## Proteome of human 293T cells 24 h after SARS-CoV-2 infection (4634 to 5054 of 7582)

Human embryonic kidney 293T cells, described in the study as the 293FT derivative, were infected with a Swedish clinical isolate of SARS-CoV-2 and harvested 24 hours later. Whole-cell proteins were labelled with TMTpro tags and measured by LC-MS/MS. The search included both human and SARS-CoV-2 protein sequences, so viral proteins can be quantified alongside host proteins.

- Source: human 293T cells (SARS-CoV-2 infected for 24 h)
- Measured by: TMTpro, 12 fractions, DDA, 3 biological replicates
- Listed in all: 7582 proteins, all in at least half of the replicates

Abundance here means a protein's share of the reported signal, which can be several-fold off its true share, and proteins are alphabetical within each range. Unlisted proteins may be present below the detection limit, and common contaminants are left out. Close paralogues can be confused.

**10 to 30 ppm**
- Peroxisomal acyl-coenzyme A oxidase 3 (ACOX3)
- Adenosine deaminase (ADA)
- Agrin (AGRN)
- Cytosolic 10-formyltetrahydrofolate dehydrogenase (ALDH1L1)
- Nuclear protein AMMECR1 (AMMECR1)
- AP-5 complex subunit zeta-1 (AP5Z1)
- Apoptotic protease-activating factor 1 (APAF1)
- DNA dC->dU-editing enzyme APOBEC-3B (APOBEC3B)
- Rho GTPase-activating protein 18 (ARHGAP18)
- Phospholipid-transporting ATPase IF (ATP11B)
- Ataxin-3 (ATXN3)
- BCAS3 microtubule associated cell migration factor (BCAS3)
- BRD4-interacting chromatin-remodeling complex-associated protein (BICRA)
- Breast cancer type 2 susceptibility protein (BRCA2)
- Lys-63-specific deubiquitinase BRCC36 (BRCC3)
- Bromodomain and PHD finger-containing protein 3 (BRPF3)
- Butyrophilin subfamily 2 member A1 (BTN2A1)
- BUD13 homolog (BUD13)
- 18S rRNA (guanine-N(7))-methyltransferase (BUD23)
- Carbonic anhydrase-related protein (CA8)
- Calmodulin-regulated spectrin-associated protein 2 (CAMSAP2)
- Adenylyl cyclase-associated protein 2 (CAP2)
- CCN family member 2 (CCN2)
- Cell cycle progression protein 1 (CCPG1)
- Complement decay-accelerating factor (CD55)
- Codanin-1 (CDAN1)
- Sororin (CDCA5)
- CCAAT/enhancer-binding protein beta (CEBPB)
- Centromere protein I (CENPI)
- Rab proteins geranylgeranyltransferase component A 1 (CHM)
- Cytochrome c oxidase assembly factor 1 homolog (COA1)
- Cochlin (COCH)
- Conserved oligomeric Golgi complex subunit 7 (COG7)
- COMM domain-containing protein 2 (COMMD2)
- Casein kinase I isoform epsilon (CSNK1E)
- Homeobox protein cut-like 1 (CUX1)
- CXXC-type zinc finger protein 1 (CXXC1)
- DDB1- and CUL4-associated factor 11 (DCAF11)
- m7GpppN-mRNA hydrolase (DCP2)
- Dynactin subunit 5 (DCTN5)
- Desumoylating isopeptidase 1 (DESI1)
- Dehydrogenase/reductase SDR family member 1 (DHRS1)
- DIS3-like exonuclease 1 (DIS3L)
- DNA replication ATP-dependent helicase/nuclease DNA2 (DNA2)
- DNA (cytosine-5)-methyltransferase 3A (DNMT3A)
- Protein DPCD (DPCD)
- Ribonuclease 3 (DROSHA)
- Dystrobrevin alpha (DTNA)
- Dual specificity tyrosine-phosphorylation-regulated kinase 1A (DYRK1A)
- Echinoderm microtubule-associated protein-like 1 (EML1)
- Receptor tyrosine-protein kinase erbB-3 (ERBB3)
- Exocyst complex component 6B (EXOC6B)
- Protein FAM32A (FAM32A)
- F-BAR domain only protein 2 (FCHO2)
- Acyl-coenzyme A diphosphatase FITM2 (FITM2)
- Focadhesin (FOCAD)
- Forkhead box protein J3 (FOXJ3)
- Forkhead box protein P4 (FOXP4)
- FAD-dependent oxidoreductase domain-containing protein 2 (FOXRED2)
- Tyrosine-protein kinase FRK (FRK)
- Guanidinoacetate N-methyltransferase (GAMT)
- GTP cyclohydrolase 1 feedback regulatory protein (GCHFR)
- Glycerophosphodiester phosphodiesterase 1 (GDE1)
- Glucocorticoid modulatory element-binding protein 2 (GMEB2)
- Glypican-6 (GPC6)
- GDH/6PGL endoplasmic bifunctional protein (H6PD)
- 3-keto-steroid reductase/17-beta-hydroxysteroid dehydrogenase 7 (HSD17B7)
- Heat shock 70 kDa protein 6 (HSPA6)
- INO80 complex subunit C (INO80C)
- Integrator complex subunit 10 (INTS10)
- Integrator complex subunit 11 (INTS11)
- Inositol-trisphosphate 3-kinase A (ITPKA)
- Inositol 1,4,5-trisphosphate-gated calcium channel ITPR1 (ITPR1)
- Protein jagunal homolog 1 (JAGN1)
- KN motif and ankyrin repeat domain-containing protein 1 (KANK1)
- Lysine-specific demethylase 6A (KDM6A)
- Histone-lysine N-methyltransferase 2B (KMT2B)
- Protein KTI12 homolog (KTI12)
- Lysosomal cobalamin transport escort protein LMBD1 (LMBRD1)
- LIM and cysteine-rich domains protein 1 (LMCD1)
- Lipoma-preferred partner (LPP)
- Leucine-rich repeat-containing protein 20 (LRRC20)
- Volume-regulated anion channel subunit LRRC8C (LRRC8C)
- Colorectal mutant cancer protein (MCC)
- Methylmalonyl-CoA epimerase, mitochondrial (MCEE)
- Induced myeloid leukemia cell differentiation protein Mcl-1 (MCL1)
- Mediator of RNA polymerase II transcription subunit 27 (MED27)
- tRNA (guanine-N(7)-)-methyltransferase (METTL1)
- E3 ubiquitin-protein ligase MGRN1 (MGRN1)
- Calcium uptake protein 2, mitochondrial (MICU2)
- Ubiquitin carboxyl-terminal hydrolase MINDY-3 (MINDY3)
- Molybdenum cofactor biosynthesis protein 1 (MOCS1)
- Mannose-P-dolichol utilization defect 1 protein (MPDU1)
- Mpv17-like protein (MPV17L)
- Metallothionein-1X (MT1X)
- H/ACA ribonucleoprotein complex non-core subunit NAF1 (NAF1)
- Arginine-hydroxylase NDUFAF5, mitochondrial (NDUFAF5)
- Nectin-3 (NECTIN3)
- Merlin (NF2)
- NHL repeat-containing protein 3 (NHLRC3)
- NF-kappa-B-activating protein (NKAP)
- Neurotensin/neuromedin N (NTS)
- Cytosolic Fe-S cluster assembly factor NUBP1 (NUBP1)
- Nucleotide triphosphate diphosphatase NUDT15 (NUDT15)
- OCIA domain-containing protein 2 (OCIAD2)
- OTU domain-containing protein 5 (OTUD5)
- OTU domain-containing protein 7B (OTUD7B)
- Prolyl 3-hydroxylase 3 (P3H3)
- Proprotein convertase subtilisin/kexin type 9 (PCSK9)
- Phosducin-like protein (PDCL)
- Myomegalin (PDE4DIP)
- [Pyruvate dehydrogenase [acetyl-transferring]]-phosphatase 1, mitochondrial (PDP1)
- PDZ domain-containing protein 8 (PDZD8)
- Peroxisomal ATPase PEX6 (PEX6)
- Phosphatidylinositol 3-kinase catalytic subunit type 3 (PIK3C3)
- DNA-directed RNA polymerases I and III subunit RPAC2 (POLR1D)
- DNA-directed RNA polymerase III subunit RPC4 (POLR3D)
- Nuclear envelope pore membrane protein POM 121C (POM121C)
- Protein O-mannose kinase (POMK)
- Protein phosphatase 1 regulatory subunit 14B (PPP1R14B)
- Serine/threonine-protein phosphatase 2A 56 kDa regulatory subunit epsilon isoform (PPP2R5E)
- Protein tyrosine phosphatase type IVA 2 (PTP4A2)
- Ral GTPase-activating protein subunit beta (RALGAPB)
- Ras GTPase-activating protein nGAP (RASAL2)
- Retinol dehydrogenase 10 (RDH10)
- MHC class II regulatory factor RFX1 (RFX1)
- Ribonuclease H1 (RNASEH1)
- Regulatory-associated protein of mTOR (RPTOR)
- Vesicle transport protein SFT2B (SFT2D2)
- SAGA-associated factor 29 (SGF29)
- SH2 domain-containing protein 4A (SH2D4A)
- SH3 domain-binding protein 5 (SH3BP5)
- E3 ubiquitin-protein ligase SHPRH (SHPRH)
- Tyrosine-protein phosphatase non-receptor type substrate 1 (SIRPA)
- Solute carrier family 12 member 9 (SLC12A9)
- Reduced folate transporter (SLC19A1)
- Proton-coupled zinc antiporter SLC30A5 (SLC30A5)
- High affinity cationic amino acid transporter 1 (SLC7A1)
- Sterol O-acyltransferase 2 (SOAT2)
- Ankyrin repeat domain-containing protein SOWAHC (SOWAHC)
- Kinetochore protein Spc25 (SPC25)
- Protein spinster homolog 1 (SPNS1)
- SPRY domain-containing protein 7 (SPRYD7)
- Serine palmitoyltransferase 3 (SPTLC3)
- Sterol regulatory element-binding protein 2 (SREBF2)
- Stromal interaction molecule 2 (STIM2)
- Syntaxin-binding protein 1 (STXBP1)
- Sulfotransferase 2A1 (SULT2A1)
- Pre-mRNA-splicing factor SYF2 (SYF2)
- TBC1 domain family member 24 (TBC1D24)
- Dimethyladenosine transferase 2, mitochondrial (TFB2M)
- tRNA (32-2'-O)-methyltransferase regulator THADA (THADA)
- Acyl-coenzyme A thioesterase THEM4 (THEM4)
- Transmembrane emp24 domain-containing protein 3 (TMED3)
- Transmembrane protein 230 (TMEM230)
- Transmembrane and ubiquitin-like domain-containing protein 1 (TMUB1)
- Protein-tyrosine sulfotransferase 1 (TPST1)
- Tripartite motif-containing protein 2 (TRIM2)
- Tetratricopeptide repeat protein 7B (TTC7B)
- Tubulin alpha chain-like 3 (TUBAL3)
- Gamma-tubulin complex component 4 (TUBGCP4)
- Tuftelin (TUFT1)
- Thioredoxin domain-containing protein 16 (TXNDC16)
- Ubiquitin domain-containing protein 2 (UBTD2)
- Uridine-cytidine kinase-like 1 (UCKL1)
- Unconventional prefoldin RPB5 interactor 1 (URI1)
- Ubiquitin carboxyl-terminal hydrolase 30 (USP30)
- Ubiquitin carboxyl-terminal hydrolase 4 (USP4)
- Spermatogenesis-defective protein 39 homolog (VIPAS39)
- Intermembrane lipid transfer protein VPS13A (VPS13A)
- Serine/threonine-protein kinase VRK3 (VRK3)
- WW domain-binding protein 4 (WBP4)
- WD repeat domain phosphoinositide-interacting protein 4 (WDR45)
- Integrator complex assembly factor WDR73 (WDR73)
- Bifunctional 3'-5' exonuclease/ATP-dependent helicase WRN (WRN)
- Xylulose kinase (XYLB)
- Protein YIF1A (YIF1A)
- Protein YIF1B (YIF1B)
- Protein YIPF6 (YIPF6)
- Zinc finger and BTB domain-containing protein 11 (ZBTB11)
- Zinc finger and BTB domain-containing protein 40 (ZBTB40)
- Zinc finger CCCH-type with G patch domain-containing protein (ZGPAT)
- Zinc finger protein 143 (ZNF143)
- Zinc finger protein 292 (ZNF292)
- Zinc finger protein 512B (ZNF512B)
- Zinc finger protein 706 (ZNF706)

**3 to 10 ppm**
- Mitochondrial potassium channel ATP-binding subunit (ABCB8)
- Adhesion G-protein coupled receptor G6 (ADGRG6)
- Activity-dependent neuroprotector homeobox protein 2 (ADNP2)
- Alanine--glyoxylate aminotransferase 2, mitochondrial (AGXT2)
- Ankyrin repeat domain-containing protein 54 (ANKRD54)
- Ankyrin repeat and SAM domain-containing protein 1A (ANKS1A)
- Anthrax toxin receptor 2 (ANTXR2)
- DNA dC->dU-editing enzyme APOBEC-3C (APOBEC3C)
- Rho GTPase-activating protein 12 (ARHGAP12)
- Protein ARV1 (ARV1)
- Activating signal cointegrator 1 complex subunit 2 (ASCC2)
- Autophagy-related protein 2 homolog A (ATG2A)
- Autophagy-related protein 2 homolog B (ATG2B)
- Autophagy protein 5 (ATG5)
- Serine-protein kinase ATM (ATM)
- Baculoviral IAP repeat-containing protein 2 (BIRC2)
- Bridge-like lipid transfer protein family member 2 (BLTP2)
- UPF0711 protein C18orf21 (C18orf21)
- UPF0688 protein C1orf174 (C1orf174)
- UPF0461 protein C5orf24 (C5orf24)
- CDK2-associated and cullin domain-containing protein 1 (CACUL1)
- Guided entry of tail-anchored proteins factor CAMLG (CAMLG)
- Calcium-regulated heat-stable protein 1 (CARHSP1)
- E3 SUMO-protein ligase CBX4 (CBX4)
- Coiled-coil domain-containing protein 25 (CCDC25)
- T-cell antigen CD7 (CD7)
- Cyclin-dependent kinase 16 (CDK16)
- Ceramide synthase 1 (CERS1)
- Choline kinase alpha (CHKA)
- Protein capicua homolog (CIC)
- Ceroid-lipofuscinosis neuronal protein 6 (CLN6)
- Collagen alpha-2(V) chain (COL5A2)
- Ubiquinone biosynthesis monooxygenase COQ6, mitochondrial (COQ6)
- NADPH-dependent 3-demethoxyubiquinone 3-hydroxylase, mitochondrial (COQ7)
- Catenin alpha-2 (CTNNA2)
- CTTNBP2 N-terminal-like protein (CTTNBP2NL)
- Protein CutA (CUTA)
- Death-associated protein kinase 1 (DAPK1)
- DDB1- and CUL4-associated factor 5 (DCAF5)
- ATP-dependent RNA helicase DDX19B (DDX19B)
- DENN domain-containing protein 10 (DENND10)
- Derlin-2 (DERL2)
- DNA fragmentation factor subunit beta (DFFB)
- Short-chain dehydrogenase/reductase 3 (DHRS3)
- Probable ATP-dependent RNA helicase DHX35 (DHX35)
- DnaJ homolog subfamily B member 4 (DNAJB4)
- DnaJ homolog subfamily C member 12 (DNAJC12)
- Dedicator of cytokinesis protein 1 (DOCK1)
- Diphthine methyl ester synthase (DPH5)
- Dipeptidyl peptidase 8 (DPP8)
- Sister chromatid cohesion protein DCC1 (DSCC1)
- E3 ubiquitin-protein ligase DTX3L (DTX3L)
- tRNA-dihydrouridine(16/17) synthase [NAD(P)(+)]-like (DUS1L)
- Probable RNA-binding protein EIF1AD (EIF1AD)
- eIF-2-alpha kinase GCN2 (EIF2AK4)
- EARP and GARP complex-interacting protein 1 (EIPR1)
- RNA polymerase II elongation factor ELL (ELL)
- Cytosolic endo-beta-N-acetylglucosaminidase (ENGASE)
- Beta-enolase (ENO3)
- DNA excision repair protein ERCC-5 (ERCC5)
- Protein NOXP20 (FAM114A1)
- Protein FAM8A1 (FAM8A1)
- Ketosamine-3-kinase (FN3KRP)
- FYVE and coiled-coil domain-containing protein 1 (FYCO1)
- Glutamyl-tRNA(Gln) amidotransferase subunit C, mitochondrial (GATC)
- Glutathione hydrolase 7 (GGT7)
- ARF GTPase-activating protein GIT2 (GIT2)
- Glutaredoxin-1 (GLRX)
- Glutaredoxin-2, mitochondrial (GLRX2)
- Guanine nucleotide-binding protein subunit beta-like protein 1 (GNB1L)
- Guanine nucleotide-binding protein subunit beta-4 (GNB4)
- Golgin subfamily A member 1 (GOLGA1)
- G patch domain-containing protein 1 (GPATCH1)
- Integral membrane protein GPR180 (GPR180)
- Growth factor receptor-bound protein 10 (GRB10)
- Growth factor receptor-bound protein 7 (GRB7)
- Genetic suppressor element 1 (GSE1)
- HAUS augmin-like complex subunit 1 (HAUS1)
- HAUS augmin-like complex subunit 2 (HAUS2)
- HAUS augmin-like complex subunit 3 (HAUS3)
- HLA class I histocompatibility antigen, A alpha chain (HLA-A)
- BLOC-2 complex member HPS6 (HPS6)
- Iron-sulfur cluster co-chaperone protein HscB (HSCB)
- Heat shock protein HSP 90-alpha A2 (HSP90AA2P)
- Basement membrane-specific heparan sulfate proteoglycan core protein (HSPG2)
- Intraflagellar transport protein 122 homolog (IFT122)
- Interleukin-1 receptor accessory protein (IL1RAP)
- Inhibitor of growth protein 5 (ING5)
- Phosphatidylinositol 3,4,5-trisphosphate 5-phosphatase 2 (INPPL1)
- Integrin beta-5 (ITGB5)
- Inositol 1,4,5-trisphosphate-gated calcium channel ITPR3 (ITPR3)
- Influenza virus NS1A-binding protein (IVNS1ABP)
- Junction-mediating and -regulatory protein (JMY)
- Junctophilin-1 (JPH1)
- Uncharacterized protein KIAA1143 (KIAA1143)
- Kinesin-like protein KIF1C (KIF1C)
- Kinesin-associated protein 3 (KIFAP3)
- Leukocyte receptor cluster member 8 (LENG8)
- LETM1 domain-containing protein 1 (LETMD1)
- Lon protease homolog 2, peroxisomal (LONP2)
- Leucine-rich repeat and calponin homology domain-containing protein 2 (LRCH2)
- Volume-regulated anion channel subunit LRRC8E (LRRC8E)
- Mucosa-associated lymphoid tissue lymphoma translocation protein 1 (MALT1)
- Mitogen-activated protein kinase 9 (MAPK9)
- Mediator of RNA polymerase II transcription subunit 18 (MED18)
- 12S rRNA N(4)-cytidine methyltransferase METTL15 (METTL15)
- Protein MGARP (MGARP)
- Monoglyceride lipase (MGLL)
- Mesoderm induction early response protein 1 (MIER1)
- Mis18-binding protein 1 (MIS18BP1)
- MORC family CW-type zinc finger protein 3 (MORC3)
- Mitochondrial pyruvate carrier 1 (MPC1)
- MRG/MORF4L-binding protein (MRGBP)
- Small ribosomal subunit protein uS14m (MRPS14)
- Small ribosomal subunit protein bS21m (MRPS21)
- Mdm2-binding protein (MTBP)
- Mitochondrial fission regulator 1 (MTFR1)
- Phosphatidylinositol-3,5-bisphosphate 3-phosphatase MTMR14 (MTMR14)
- Phosphatidylinositol-3,5-bisphosphate 3-phosphatase MTMR2 (MTMR2)
- Multivesicular body subunit 12A (MVB12A)
- Myogenesis-regulating glycosidase (MYORG)
- Bifunctional heparan sulfate N-deacetylase/N-sulfotransferase 1 (NDST1)
- Adaptin ear-binding coat-associated protein 1 (NECAP1)
- E3 ubiquitin-protein ligase NEDD4 (NEDD4)
- Nuclear factor of activated T-cells 5 (NFAT5)
- Nuclear transcription factor Y subunit alpha (NFYA)
- Magnesium transporter NIPA2 (NIPA2)
- E3 SUMO-protein ligase NSE2 (NSMCE2)
- Endonuclease III-like protein 1 (NTHL1)
- Protein NYNRIN (NYNRIN)
- Origin recognition complex subunit 1 (ORC1)
- Inactive ubiquitin thioesterase OTULINL (OTULINL)
- Oxidoreductase NAD-binding domain-containing protein 1 (OXNAD1)
- Oxidation resistance protein 1 (OXR1)
- Endoplasmic reticulum protein SC65 (P3H4)
- Proteasomal ATPase-associated factor 1 (PAAF1)
- Serine/threonine-protein kinase PAK 1 (PAK1)
- Paladin (PALD1)
- Probable proline--tRNA ligase, mitochondrial (PARS2)
- Protein PAXX (PAXX)
- Poly(rC)-binding protein 3 (PCBP3)
- Phosphatidylcholine transfer protein (PCTP)
- Retinal rod rhodopsin-sensitive cGMP 3',5'-cyclic phosphodiesterase subunit delta (PDE6D)
- [Pyruvate dehydrogenase (acetyl-transferring)] kinase isozyme 1, mitochondrial (PDK1)
- Plasmanylethanolamine desaturase 1 (PEDS1)
- Peroxisomal ATPase PEX1 (PEX1)
- Peroxisomal membrane protein PEX13 (PEX13)
- PHD finger protein 23 (PHF23)
- Phosphorylase b kinase regulatory subunit alpha, liver isoform (PHKA2)
- PHD and RING finger domain-containing protein 1 (PHRF1)
- Pleckstrin homology domain-containing family A member 7 (PLEKHA7)
- DNA-directed RNA polymerase II subunit RPB9 (POLR2I)
- DNA-directed RNA polymerase III subunit RPC6 (POLR3F)
- Serine/threonine-protein phosphatase PP1-gamma catalytic subunit (PPP1CC)
- PRELI domain-containing protein 1, mitochondrial (PRELID1)
- Proline and serine-rich protein 2 (PROSER2)
- Tyrosine-protein phosphatase non-receptor type 2 (PTPN2)
- Ras-related protein Rab-11A (RAB11A)
- Rab9 effector protein with kelch motifs (RABEPK)
- DNA repair protein RAD51 homolog 3 (RAD51C)
- Helicase ARIP4 (RAD54L2)
- RAB11-binding protein RELCH (RELCH)
- Rho-related GTP-binding protein RhoC (RHOC)
- Chaperone Ric-8B (RIC8B)
- E3 ubiquitin-protein ligase RNF123 (RNF123)
- Ribosomal protein eL42-like (RPL36AL)
- Protein RUFY3 (RUFY3)
- Protein S100-A8 (S100A8)
- Protein transport protein Sec61 subunit alpha isoform 2 (SEC61A2)
- Serine incorporator 1 (SERINC1)
- Swi5-dependent recombination DNA repair protein 1 homolog (SFR1)
- SH3 domain-containing protein 19 (SH3D19)
- Paired amphipathic helix protein Sin3b (SIN3B)
- Signal-induced proliferation-associated 1-like protein 3 (SIPA1L3)
- Spindle and kinetochore-associated protein 3 (SKA3)
- Excitatory amino acid transporter 1 (SLC1A3)
- Solute carrier family 23 member 2 (SLC23A2)
- Proton-coupled folate transporter (SLC46A1)
- Mothers against decapentaplegic homolog 5 (SMAD5)
- Smoothelin (SMTN)
- Histone-lysine N-methyltransferase SMYD3 (SMYD3)
- Spatacsin (SPG11)
- Serine racemase (SRR)
- Sulfiredoxin-1 (SRXN1)
- Single-stranded DNA-binding protein 3 (SSBP3)
- Syntaxin-10 (STX10)
- Syntaxin-6 (STX6)
- Histone-lysine N-methyltransferase SUV39H1 (SUV39H1)
- Transcription initiation factor TFIID subunit 10 (TAF10)
- Transcription initiation factor TFIID subunit 8 (TAF8)
- Antigen peptide transporter 1 (TAP1)
- Tapasin (TAPBP)
- Transmembrane anterior posterior transformation protein 1 homolog (TAPT1)
- tRNA (guanosine(18)-2'-O)-methyltransferase TARBP1 (TARBP1)
- Tubulin-specific chaperone C (TBCC)
- Trichoplein keratin filament-binding protein (TCHP)
- Testis-expressed protein 2 (TEX2)
- Alpha-globin transcription factor CP2 (TFCP2)
- Trimethylguanosine synthase (TGS1)
- Mitochondrial import inner membrane translocase subunit Tim10 (TIMM10)
- Mitochondrial import inner membrane translocase subunit Tim22 (TIMM22)
- Mitochondrial import inner membrane translocase subunit Tim8 B (TIMM8B)
- Bax inhibitor 1 (TMBIM6)
- Transmembrane protein 131 (TMEM131)
- Transmembrane protein 135 (TMEM135)
- Transmembrane protein 41B (TMEM41B)
- Transmembrane protein 59 (TMEM59)
- Mechanosensitive cation channel TMEM63A (TMEM63A)
- Proton-transporting V-type ATPase complex assembly regulator TMEM9 (TMEM9)
- Thioredoxin-related transmembrane protein 4 (TMX4)
- Toll-interacting protein (TOLLIP)
- Apoptosis-stimulating of p53 protein 2 (TP53BP2)
- tRNA-splicing endonuclease subunit Sen34 (TSEN34)
- Testis-specific Y-encoded-like protein 1 (TSPYL1)
- 18S rRNA aminocarboxypropyltransferase (TSR3)
- U5 small nuclear ribonucleoprotein TSSC4 (TSSC4)
- TELO2-interacting protein 2 (TTI2)
- Tubulin gamma-1 chain (TUBG1)
- Protein unc-13 homolog A (UNC13A)
- Upstream stimulatory factor 1 (USF1)
- Ubiquitin carboxyl-terminal hydrolase 1 (USP1)
- Ubiquitin carboxyl-terminal hydrolase 33 (USP33)
- Vascular endothelial zinc finger 1 (VEZF1)
- Vacuole membrane protein 1 (VMP1)
- Vacuolar protein sorting-associated protein 11 homolog (VPS11)
- Syndetin (VPS50)
- Actin nucleation-promoting factor WASL (WASL)
- WD repeat-containing protein 91 (WDR91)
- DBF4-type zinc finger-containing protein 2 (ZDBF2)
- Abscission/NoCut checkpoint regulator (ZFYVE19)
- Zinc finger protein 384 (ZNF384)
- Zinc finger protein 444 (ZNF444)
- Zinc finger protein 703 (ZNF703)
- Zinc finger HIT domain-containing protein 2 (ZNHIT2)
- Protein ZNRD2 (ZNRD2)